**5568526 – Uncharacterized protein, Aedes aegypti**

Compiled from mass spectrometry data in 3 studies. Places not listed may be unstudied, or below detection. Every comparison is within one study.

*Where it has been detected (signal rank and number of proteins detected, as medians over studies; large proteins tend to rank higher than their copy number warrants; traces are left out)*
* testis (Aedes aegypti with Wolbachia pipientis); rank 140 of 2400 (1 study)
* Aag-2 cells (Aedes aegypti with Chikungunya virus); rank 130 of 1300 (1 study)
* embryo (Aedes aegypti with Wolbachia pipientis); rank 130 of 1000 (1 study)
* Aag-2 cells; rank 170 of 1400 (1 study)
* midgut; rank 520 of 2900 (1 study)